Proteins secreted by unstimulated mouse mast cell intracellular traps (1 to 221 of 443)

Mast cell intracellular traps are mast cells that have engulfed living neutrophils into internal vacuoles, forming a cell-in-cell structure. Such cultures were kept in Tyrode's salt buffer without stimulation, and the proteins released into the supernatant were collected. The trapped neutrophils are thought to supply proteins and other molecules that the mast cell can later release.

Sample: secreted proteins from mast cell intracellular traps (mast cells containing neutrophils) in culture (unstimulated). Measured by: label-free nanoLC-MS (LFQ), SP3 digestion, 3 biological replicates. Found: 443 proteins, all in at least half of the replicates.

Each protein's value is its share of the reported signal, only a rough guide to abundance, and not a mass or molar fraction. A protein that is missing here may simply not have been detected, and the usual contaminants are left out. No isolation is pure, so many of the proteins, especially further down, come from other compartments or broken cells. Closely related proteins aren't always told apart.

| rank | symbol | description | amount (%) | found in | known location |
| --- | --- | --- | --- | --- | --- |
| 1 | Actb | Actin, cytoplasmic 1 | 11 | 3/3 | cytoplasm and cytoskeleton |
| 2 | Serpinb1a | Leukocyte elastase inhibitor A | 6.1 | 3/3 | secreted and cytoplasm |
| 3 | Inhca | Inhibitor of carbonic anhydrase | 4.4 | 3/3 | secreted |
| 4 | H4c1 | Histone H4 | 3.6 | 3/3 | nucleus and chromosome |
| 5 | Tpsb2 | Tryptase beta-2 | 2.9 | 3/3 | secreted |
| 6 | Chil3 | Chitinase-like protein 3 | 2.5 | 3/3 | secreted and rough endoplasmic reticulum lumen |
| 7 | S100a9 | Protein S100-A9 | 2.4 | 3/3 | secreted and cytoplasm |
| 8 | Lgals1 | Galectin-1 | 2 | 3/3 | secreted and extracellular space |
| 9 | Ldha | L-lactate dehydrogenase A chain | 1.9 | 3/3 | cytoplasm |
| 10 | Cpa3 | Mast cell carboxypeptidase A | 1.7 | 3/3 | cytoplasmic vesicle and secretory vesicle |
| 11 | Nme2 | Nucleoside diphosphate kinase B | 1.5 | 3/3 | cytoplasm and cell projection |
| 12 | Cma1 | Chymase | 1.4 | 3/3 | secreted and cytoplasmic granule |
| 13 | H3c2 | Histone H3.2 | 1.4 | 3/3 | nucleus and chromosome |
| 14 | Msn | Moesin | 1.3 | 3/3 | cell membrane and cytoplasm |
| 15 | Ppia | Peptidyl-prolyl cis-trans isomerase A | 1.3 | 3/3 | cytoplasm and secreted |
| 16 | S100a8 | Protein S100-A8 | 1.3 | 3/3 | secreted and cytoplasm |
| 17 | Ngp | Neutrophilic granule protein | 1.3 | 3/3 | secreted and cytoplasmic granule |
| 18 | H2bc4/H2bc18/H2bc9/… | Histone H2B type 1-C/E/G | 1.2 | 3/3 | nucleus and chromosome |
| 19 | Gsn | Gelsolin | 1.2 | 3/3 | cytoplasm and cytoskeleton |
| 20 | Pkm | Pyruvate kinase PKM | 1.2 | 3/3 | cytoplasm and nucleus |
| 21 | Hist1h2ap/Hist1h2ao/Hist1h2an/… | Histone H2A type 1-P | 1.1 | 3/3 | nucleus and chromosome |
| 22 | Mcpt4 | Mast cell protease 4 | 1 | 3/3 |  |
| 23 | Tubb1 | Tubulin beta-1 chain | 1 | 3/3 | cytoplasm and cytoskeleton |
| 24 | Lcp1 | Plastin-2 | 0.97 | 3/3 | cytoplasm and cytoskeleton |
| 25 | Basp1 | Brain acid soluble protein 1 | 0.95 | 3/3 | cell membrane and cell projection |
| 26 | Aldoa | Fructose-bisphosphate aldolase A | 0.91 | 3/3 | cytoplasm and myofibril |
| 27 | Ywhaz | 14-3-3 protein zeta/delta | 0.89 | 3/3 | cytoplasm and melanosome |
| 28 | Pfn1 | Profilin-1 | 0.88 | 3/3 | cytoplasm and cytoskeleton |
| 29 | Gapdh | Glyceraldehyde-3-phosphate dehydrogenase | 0.87 | 3/3 | cytoplasm and cytosol |
| 30 | Lcn2 | Neutrophil gelatinase-associated lipocalin | 0.84 | 3/3 | secreted and cytoplasmic granule lumen |
| 31 | Ftl1 | Ferritin light chain 1 | 0.82 | 3/3 | cytoplasm and cytoplasmic vesicle |
| 32 | Vwa5a | von Willebrand factor A domain-containing protein 5A | 0.82 | 3/3 |  |
| 33 | Vim | Vimentin | 0.81 | 3/3 | cytoplasm and cytoskeleton |
| 34 | Ywhae | 14-3-3 protein epsilon | 0.8 | 3/3 | nucleus and cytoplasm |
| 35 | Calm3/Calm2/Calm1/… | Calmodulin-3 | 0.75 | 3/3 | cytoplasm and cytoskeleton |
| 36 | Cfl1 | Cofilin-1 | 0.74 | 3/3 | nucleus and cytoplasm |
| 37 | Sod1 | Superoxide dismutase [Cu-Zn] | 0.73 | 3/3 | cytoplasm and nucleus |
| 38 | Tkt | Transketolase | 0.73 | 3/3 |  |
| 39 | Hspa8 | Heat shock cognate 71 kDa protein | 0.69 | 3/3 | cytoplasm and melanosome |
| 40 | Myh9 | Myosin-9 | 0.59 | 3/3 | cytoplasm and cytoskeleton |
| 41 | Tln1 | Talin-1 | 0.48 | 3/3 | cell projection and ruffle membrane |
| 42 | Fth1 | Ferritin heavy chain | 0.48 | 3/3 | cytoplasm and cytoplasmic vesicle |
| 43 | Tpm3 | Tropomyosin alpha-3 chain | 0.47 | 3/3 | cytoplasm and cytoskeleton |
| 44 | Tpi1 | Triosephosphate isomerase | 0.46 | 3/3 | cytoplasm |
| 45 | Iqgap1 | Ras GTPase-activating-like protein IQGAP1 | 0.44 | 3/3 | cell membrane and nucleus |
| 46 | Pgk1 | Phosphoglycerate kinase 1 | 0.41 | 3/3 | cytoplasm and cytosol |
| 47 | Uba52/Rps27a/Ubb/… | Ubiquitin-ribosomal protein eL40 fusion protein | 0.4 | 3/3 | cytoplasm and nucleus |
| 48 | Arhgdib | Rho GDP-dissociation inhibitor 2 | 0.4 | 3/3 | cytoplasm and cytosol |
| 49 | Anpep | Aminopeptidase N | 0.38 | 3/3 | cell membrane |
| 50 | Eef1a1 | Elongation factor 1-alpha 1 | 0.37 | 3/3 | cytoplasm and nucleus |
| 51 | Hsp90ab1 | Heat shock protein HSP 90-beta | 0.37 | 3/3 | cytoplasm and melanosome |
| 52 | Taldo1 | Transaldolase | 0.36 | 3/3 | nucleus and cytoplasm |
| 53 | Myh4/Myh2/Myh8/… | Myosin-4 | 0.36 | 3/3 | cytoplasm and myofibril |
| 54 | Cap1 | Adenylyl cyclase-associated protein 1 | 0.36 | 3/3 | cell membrane |
| 55 | Eno1 | Alpha-enolase | 0.33 | 3/3 | cytoplasm and cell membrane |
| 56 | Hexb | Beta-hexosaminidase subunit beta | 0.32 | 3/3 | lysosome and cytoplasmic vesicle |
| 57 | Pla2g7 | Platelet-activating factor acetylhydrolase | 0.31 | 3/3 | secreted and extracellular space |
| 58 | Gpi | Glucose-6-phosphate isomerase | 0.3 | 3/3 | cytoplasm and secreted |
| 59 | Cotl1 | Coactosin-like protein | 0.3 | 3/3 | cytoplasm and cytoskeleton |
| 60 | Tagln2 | Transgelin-2 | 0.29 | 3/3 |  |
| 61 | Capg | Macrophage-capping protein | 0.29 | 3/3 | nucleus and cytoplasm |
| 62 | Clic1 | Chloride intracellular channel protein 1 | 0.28 | 3/3 | nucleus and cytoplasm |
| 63 | Txn | Thioredoxin | 0.28 | 3/3 | nucleus and cytoplasm |
| 64 | Hnrnpa2b1 | Heterogeneous nuclear ribonucleoproteins A2/B1 | 0.28 | 3/3 | nucleus and nucleoplasm |
| 65 | Vcl | Vinculin | 0.27 | 3/3 | cell membrane and cell junction |
| 66 | Calr | Calreticulin | 0.27 | 3/3 | endoplasmic reticulum and cytoplasm |
| 67 | Gstm1 | Glutathione S-transferase Mu 1 | 0.26 | 3/3 | cytoplasm |
| 68 | Ywhab | 14-3-3 protein beta/alpha | 0.26 | 3/3 | cytoplasm and melanosome |
| 69 | Actn4 | Alpha-actinin-4 | 0.25 | 3/3 | nucleus and cytoplasm |
| 70 | Myh10 | Myosin-10 | 0.25 | 2/3 | cell projection and lamellipodium |
| 71 | Wdr1 | WD repeat-containing protein 1 | 0.25 | 3/3 | cytoplasm and cytoskeleton |
| 72 | Arhgdia | Rho GDP-dissociation inhibitor 1 | 0.25 | 3/3 | cytoplasm |
| 73 | Pdia3 | Protein disulfide-isomerase A3 | 0.23 | 3/3 | endoplasmic reticulum and melanosome |
| 74 | Tuba1b | Tubulin alpha-1B chain | 0.23 | 3/3 | cytoplasm and cytoskeleton |
| 75 | Hnrnpa3 | Heterogeneous nuclear ribonucleoprotein A3 | 0.23 | 3/3 | nucleus |
| 76 | Prdx1 | Peroxiredoxin-1 | 0.22 | 3/3 | cytoplasm |
| 77 | Myl6 | Myosin light polypeptide 6 | 0.21 | 3/3 |  |
| 78 | Dpysl2 | Dihydropyrimidinase-related protein 2 | 0.2 | 3/3 | cytoplasm and cytosol |
| 79 | Coro1a | Coronin-1A | 0.2 | 3/3 | cytoplasm and cytoskeleton |
| 80 | Adk | Adenosine kinase | 0.2 | 3/3 | nucleus and cytoplasm |
| 81 | Gsr | Glutathione reductase, mitochondrial | 0.2 | 3/3 | mitochondrion and cytoplasm |
| 82 | Tubb5 | Tubulin beta-5 chain | 0.2 | 3/3 | cytoplasm and cytoskeleton |
| 83 | Pgam1 | Phosphoglycerate mutase 1 | 0.19 | 3/3 |  |
| 84 | Ptma | Prothymosin alpha | 0.18 | 3/3 | nucleus |
| 85 | Gdi2 | Rab GDP dissociation inhibitor beta | 0.18 | 3/3 | cytoplasm and membrane |
| 86 | Ctsd | Cathepsin D | 0.18 | 3/3 | lysosome and melanosome |
| 87 | Ywhag | 14-3-3 protein gamma | 0.17 | 3/3 | cytoplasm and cytosol |
| 88 | Cd63 | CD63 antigen | 0.17 | 3/3 | cell membrane and lysosome |
| 89 | Serpinb6 | Serpin B6 | 0.17 | 3/3 | cytoplasm |
| 90 | Anp32a | Acidic leucine-rich nuclear phosphoprotein 32 family member A | 0.17 | 3/3 | nucleus and cytoplasm |
| 91 | Hspa5 | Endoplasmic reticulum chaperone BiP | 0.16 | 3/3 | endoplasmic reticulum and melanosome |
| 92 | Vcp | Transitional endoplasmic reticulum ATPase | 0.16 | 3/3 | cytoplasm and cytosol |
| 93 | Pdxk | Pyridoxal kinase | 0.16 | 3/3 | cytoplasm and cytosol |
| 94 | Camp | Cathelicidin antimicrobial peptide | 0.15 | 3/3 | secreted and vesicle |
| 95 | P4hb | Protein disulfide-isomerase | 0.15 | 3/3 | endoplasmic reticulum and melanosome |
| 96 | Man2b1 | Lysosomal alpha-mannosidase | 0.14 | 3/3 | lysosome |
| 97 | Mdh2 | Malate dehydrogenase, mitochondrial | 0.14 | 3/3 | mitochondrion |
| 98 | Macf1 | Microtubule-actin cross-linking factor 1, isoforms 1/2/3/4 | 0.14 | 2/3 | cytoplasm and cytoskeleton |
| 99 | Lyz2 | Lysozyme C-2 | 0.14 | 2/3 | secreted |
| 100 | Akr1b1 | Aldo-keto reductase family 1 member B1 | 0.13 | 3/3 | cytoplasm |
| 101 | Flnb | Filamin-B | 0.13 | 3/3 | cytoplasm and cell cortex |
| 102 | Sh3bgrl3 | SH3 domain-binding glutamic acid-rich-like protein 3 | 0.13 | 3/3 | cytoplasm and cytosol |
| 103 | Mlxipl | Carbohydrate-responsive element-binding protein | 0.13 | 3/3 | nucleus |
| 104 | Aldh2 | Aldehyde dehydrogenase, mitochondrial | 0.12 | 3/3 | mitochondrion |
| 105 | Pgd | 6-phosphogluconate dehydrogenase, decarboxylating | 0.11 | 2/3 | cytoplasm |
| 106 | Flna | Filamin-A | 0.11 | 3/3 | cytoplasm and cell cortex |
| 107 | Mdh1 | Malate dehydrogenase, cytoplasmic | 0.11 | 3/3 | cytoplasm and cytosol |
| 108 | Anxa6 | Annexin A6 | 0.11 | 3/3 | cytoplasm and melanosome |
| 109 | Psma1 | Proteasome subunit alpha type-1 | 0.1 | 3/3 | cytoplasm and nucleus |
| 110 | Fn1 | Fibronectin | 0.1 | 2/3 | secreted and extracellular space |
| 111 | Set | Protein SET | 0.099 | 3/3 | cytoplasm and cytosol |
| 112 | Sdcbp | Syntenin-1 | 0.099 | 3/3 | cell junction and focal adhesion |
| 113 | Eef2 | Elongation factor 2 | 0.096 | 2/3 | cytoplasm and nucleus |
| 114 | Blmh | Bleomycin hydrolase | 0.095 | 3/3 | cytoplasm and cytoplasmic granule |
| 115 | Capzb | F-actin-capping protein subunit beta | 0.095 | 3/3 | cytoplasm and cytoskeleton |
| 116 | Lamp2 | Lysosome-associated membrane glycoprotein 2 | 0.091 | 3/3 | lysosome and endosome membrane |
| 117 | Psma3 | Proteasome subunit alpha type-3 | 0.09 | 3/3 | cytoplasm and nucleus |
| 118 | Uba1 | Ubiquitin-like modifier-activating enzyme 1 | 0.086 | 3/3 | cytoplasm and mitochondrion |
| 119 | Npc2 | NPC intracellular cholesterol transporter 2 | 0.086 | 3/3 | secreted and endoplasmic reticulum |
| 120 | Sfn | 14-3-3 protein sigma | 0.084 | 3/3 | cytoplasm and nucleus |
| 121 | Tpt1 | Translationally-controlled tumor protein | 0.082 | 3/3 | cytoplasm |
| 122 | Serpinb9b | R86 | 0.081 | 3/3 |  |
| 123 | Rac2 | Ras-related C3 botulinum toxin substrate 2 | 0.08 | 3/3 | cytoplasm and membrane |
| 124 | Ahcy | Adenosylhomocysteinase | 0.08 | 3/3 | cytoplasm and melanosome |
| 125 | Capza2 | F-actin-capping protein subunit alpha-2 | 0.079 | 3/3 |  |
| 126 | Psma6 | Proteasome subunit alpha type-6 | 0.078 | 3/3 | cytoplasm and nucleus |
| 127 | Gnai2 | Guanine nucleotide-binding protein G(i) subunit alpha-2 | 0.078 | 3/3 | cytoplasm and cytoskeleton |
| 128 | Txnrd1 | Thioredoxin reductase 1, cytoplasmic | 0.077 | 3/3 | cytoplasm |
| 129 | Blvrb | Flavin reductase (NADPH) | 0.075 | 3/3 | cytoplasm |
| 130 | Ywhaq | 14-3-3 protein theta | 0.075 | 3/3 | cytoplasm |
| 131 | Niban2 | Protein Niban 2 | 0.074 | 3/3 | cytoplasm and cytosol |
| 132 | Mcpt3 | Mast cell protease 3 | 0.073 | 2/3 |  |
| 133 | C3 | Complement C3 | 0.07 | 3/3 | secreted and cell surface |
| 134 | Glud1 | Glutamate dehydrogenase 1, mitochondrial | 0.067 | 2/3 | mitochondrion and endoplasmic reticulum |
| 135 | A0A5F8MPE6 | Uncharacterized protein CXorf58 homolog | 0.067 | 2/3 |  |
| 136 | Coro1c | Coronin-1C | 0.066 | 3/3 | cell membrane and cell projection |
| 137 | Cndp2 | Cytosolic non-specific dipeptidase | 0.065 | 3/3 | cytoplasm |
| 138 | Pglyrp1 | Peptidoglycan recognition protein 1 | 0.064 | 3/3 | cytoplasm and secreted |
| 139 | Ran/Rasl2-9 | GTP-binding nuclear protein Ran | 0.064 | 3/3 | nucleus and cytoplasm |
| 140 | Prdx6 | Peroxiredoxin-6 | 0.064 | 3/3 | cytoplasm and lysosome |
| 141 | Ddc | Aromatic-L-amino-acid decarboxylase | 0.064 | 3/3 |  |
| 142 | Ggh | Gamma-glutamyl hydrolase | 0.064 | 3/3 | secreted and extracellular space |
| 143 | Ywhah | 14-3-3 protein eta | 0.062 | 3/3 | cytoplasm |
| 144 | Hsp90aa1 | Heat shock protein HSP 90-alpha | 0.062 | 3/3 | nucleus and cytoplasm |
| 145 | Psma7 | Proteasome subunit alpha type-7 | 0.062 | 3/3 | cytoplasm and nucleus |
| 146 | Actg1 | Actin, cytoplasmic 2 | 0.06 | 3/3 | cytoplasm and cytoskeleton |
| 147 | Ckb | Creatine kinase B-type | 0.06 | 3/3 | cytoplasm and cytosol |
| 148 | Vat1 | Synaptic vesicle membrane protein VAT-1 homolog | 0.059 | 3/3 | cytoplasm and mitochondrion |
| 149 | Ptms | Parathymosin | 0.058 | 3/3 |  |
| 150 | Gnb2 | Guanine nucleotide-binding protein G(I)/G(S)/G(T) subunit beta-2 | 0.058 | 3/3 | cytoplasm and perinuclear region |
| 151 | Ostf1 | Osteoclast-stimulating factor 1 | 0.058 | 3/3 | cytoplasm |
| 152 | Dsp | Desmoplakin | 0.058 | 3/3 | cell junction and desmosome |
| 153 | Gm2a | Ganglioside GM2 activator | 0.057 | 3/3 | lysosome |
| 154 | Xkrx | XK-related protein 2 | 0.057 | 3/3 | membrane |
| 155 | Gm1043 | Predicted gene 1043 | 0.057 | 2/3 |  |
| 156 | Got1 | Aspartate aminotransferase, cytoplasmic | 0.056 | 3/3 | cytoplasm |
| 157 | Otub1 | Ubiquitin thioesterase OTUB1 | 0.055 | 2/3 | cytoplasm |
| 158 | Lta4h | Leukotriene A-4 hydrolase | 0.055 | 3/3 | cytoplasm |
| 159 | Hnrnpk | Heterogeneous nuclear ribonucleoprotein K | 0.055 | 2/3 | cytoplasm and nucleus |
| 160 | Lmna | Prelamin-A/C | 0.054 | 3/3 | nucleus and nucleoplasm |
| 161 | Hspa4 | Heat shock 70 kDa protein 4 | 0.054 | 3/3 | cytoplasm |
| 162 | Cat | Catalase | 0.053 | 2/3 | peroxisome |
| 163 | Crip1 | Cysteine-rich protein 1 | 0.053 | 3/3 |  |
| 164 | Esd | S-formylglutathione hydrolase | 0.052 | 2/3 | cytoplasm and cytoplasmic vesicle |
| 165 | Lgals3 | Galectin-3 | 0.052 | 3/3 | cytoplasm and nucleus |
| 166 | Park7 | Parkinson disease protein 7 homolog | 0.051 | 3/3 | cell membrane and cytoplasm |
| 167 | Psma5 | Proteasome subunit alpha type-5 | 0.051 | 3/3 | cytoplasm and nucleus |
| 168 | Psap | Prosaposin | 0.051 | 3/3 | secreted and lysosome |
| 169 | Eif5a | Eukaryotic translation initiation factor 5A-1 | 0.05 | 3/3 | cytoplasm and nucleus |
| 170 | Gpx1 | Glutathione peroxidase 1 | 0.05 | 3/3 | cytoplasm and mitochondrion |
| 171 | Got2 | Aspartate aminotransferase, mitochondrial | 0.05 | 2/3 | mitochondrion and cell membrane |
| 172 | Glb1 | Beta-galactosidase | 0.049 | 2/3 | lysosome |
| 173 | Hexa | Beta-hexosaminidase subunit alpha | 0.048 | 3/3 | lysosome |
| 174 | Sumo2 | Small ubiquitin-related modifier 2 | 0.048 | 3/3 | nucleus and pml body |
| 175 | Psmb8 | Proteasome subunit beta type-8 | 0.048 | 2/3 | cytoplasm and nucleus |
| 176 | Cltc | Clathrin heavy chain 1 | 0.048 | 3/3 | cytoplasmic vesicle membrane and membrane |
| 177 | Capza1 | F-actin-capping protein subunit alpha-1 | 0.047 | 3/3 | cytoplasm and cytoskeleton |
| 178 | Mcpt2 | Mast cell protease 2 | 0.047 | 2/3 |  |
| 179 | Prdx4 | Peroxiredoxin-4 | 0.047 | 3/3 | cytoplasm and endoplasmic reticulum |
| 180 | G6pdx | Glucose-6-phosphate 1-dehydrogenase X | 0.046 | 2/3 | cytoplasm and cytosol |
| 181 | Ptpn6 | Tyrosine-protein phosphatase non-receptor type 6 | 0.046 | 2/3 | cytoplasm and nucleus |
| 182 | Mpo | Myeloperoxidase | 0.045 | 2/3 | lysosome |
| 183 | Npm1 | Nucleophosmin | 0.045 | 3/3 | nucleus and nucleolus |
| 184 | Gda | Guanine deaminase | 0.044 | 3/3 |  |
| 185 | Pnp | Purine nucleoside phosphorylase | 0.043 | 3/3 | cytoplasm |
| 186 | Eml2 | Echinoderm microtubule-associated protein-like 2 | 0.043 | 3/3 | cytoplasm and cytoskeleton |
| 187 | Slc3a2 | Amino acid transporter heavy chain SLC3A2 | 0.043 | 3/3 | apical cell membrane and cell membrane |
| 188 | Eif4a1/Eif4a2 | Eukaryotic initiation factor 4A-I | 0.042 | 2/3 | cytoplasm and perinuclear region |
| 189 | Psmb1 | Proteasome subunit beta type-1 | 0.042 | 3/3 | cytoplasm and nucleus |
| 190 | Vps35 | Vacuolar protein sorting-associated protein 35 | 0.042 | 2/3 | cytoplasm and membrane |
| 191 | Hnrnpa1 | Heterogeneous nuclear ribonucleoprotein A1 | 0.042 | 2/3 | nucleus and cytoplasm |
| 192 | Stmn1 | Stathmin | 0.041 | 2/3 | cytoplasm and cytoskeleton |
| 193 | Cycs | Cytochrome c, somatic | 0.04 | 3/3 | mitochondrion |
| 194 | Ahnak | AHNAK nucleoprotein | 0.038 | 3/3 |  |
| 195 | Cyb5a | Cytochrome b5 | 0.038 | 3/3 | endoplasmic reticulum and microsome membrane |
| 196 | Nme1 | Nucleoside diphosphate kinase A | 0.037 | 3/3 | cytoplasm and nucleus |
| 197 | Psma4 | Proteasome subunit alpha type-4 | 0.037 | 3/3 | cytoplasm and nucleus |
| 198 | Psme1 | Proteasome activator complex subunit 1 | 0.036 | 2/3 |  |
| 199 | Jup | Junction plakoglobin | 0.036 | 3/3 | cell junction and adherens junction |
| 200 | Gns | N-acetylglucosamine-6-sulfatase | 0.036 | 3/3 | lysosome |
| 201 | Lxn | Latexin | 0.036 | 2/3 | cytoplasm |
| 202 | S100a6 | Protein S100-A6 | 0.035 | 2/3 | nucleus and cytoplasm |
| 203 | Grb2 | Growth factor receptor-bound protein 2 | 0.034 | 3/3 | nucleus and cytoplasm |
| 204 | Rnh1 | Ribonuclease inhibitor | 0.034 | 3/3 | cytoplasm and nucleus |
| 205 | Tubb4b/Tubb4a | Tubulin beta-4B chain | 0.033 | 2/3 | cytoplasm and cytoskeleton |
| 206 | Anxa5 | Annexin A5 | 0.033 | 2/3 |  |
| 207 | Cd44 | CD44 antigen | 0.032 | 3/3 | cell membrane and cell projection |
| 208 | Anxa1 | Annexin A1 | 0.032 | 2/3 | nucleus and cytoplasm |
| 209 | Psat1 | Phosphoserine aminotransferase | 0.032 | 2/3 |  |
| 210 | Ddah2 | Putative hydrolase DDAH2 | 0.032 | 2/3 | cytoplasm and mitochondrion |
| 211 | Akr1a1 | Aldo-keto reductase family 1 member A1 | 0.031 | 3/3 | cytoplasm and cytosol |
| 212 | Atp5f1b | ATP synthase F(1) complex catalytic subunit beta, mitochondrial | 0.031 | 2/3 | mitochondrion |
| 213 | Rap1a | Ras-related protein Rap-1A | 0.031 | 3/3 | cell membrane and cell junction |
| 214 | Sh3bgrl | Adapter Sh3bgrl | 0.031 | 3/3 | cytoplasm and cytosol |
| 215 | Lasp1 | LIM and SH3 domain protein 1 | 0.03 | 2/3 | cytoplasm and cell cortex |
| 216 | Pebp1 | Phosphatidylethanolamine-binding protein 1 | 0.03 | 3/3 | cytoplasm |
| 217 | Psmb4 | Proteasome subunit beta type-4 | 0.029 | 3/3 | cytoplasm and nucleus |
| 218 | Gmfg | Glia maturation factor gamma | 0.029 | 3/3 |  |
| 219 | Plec | Plectin | 0.028 | 2/3 | cytoplasm and cytoskeleton |
| 220 | Atp5if1 | ATPase inhibitor, mitochondrial | 0.028 | 3/3 | mitochondrion |
| 221 | Prdx2 | Peroxiredoxin-2 | 0.028 | 3/3 | cytoplasm |

Neutrophil granule and cytosolic proteins, including S100-A8, S100-A9, neutrophilic granule protein, lipocalin-2 and chitinase-like protein 3, rank high next to mast cell proteases. Histones are also prominent, which fits the release of nuclear material from the trapped or dying cells.